Title: A0A0D9R7Z4, Heterogeneous nuclear ribonucleoprotein K, Chlorocebus sabaeus

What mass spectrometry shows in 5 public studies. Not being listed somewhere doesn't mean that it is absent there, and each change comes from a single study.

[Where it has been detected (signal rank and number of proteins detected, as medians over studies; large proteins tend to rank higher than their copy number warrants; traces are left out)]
Vero E6 cells (Chlorocebus sabaeus with Severe acute respiratory syndrome coronavirus 2) | rank 920 of 3000 (4 studies, 340 to 2800)
COS-7 cells | rank 3300 of 7900 (1 study)
Vero E6 cells | rank 3000 of 6100 (1 study)